**rnaset2 – Ribonuclease T2, Danio rerio**

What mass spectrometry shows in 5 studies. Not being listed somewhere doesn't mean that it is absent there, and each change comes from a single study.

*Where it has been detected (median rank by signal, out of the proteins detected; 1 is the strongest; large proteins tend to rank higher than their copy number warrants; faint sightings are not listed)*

larval trunk: #1900 of 5700 (1 study)
larva: #2600 of 6000 (1 study)
sperm: #2900 of 4700 (1 study)
embryo: #4600 of 7700 (1 study)

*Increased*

bbs1 knockout vs wild type [whole eyes of adult zebrafish]: 3.1-fold (n=4)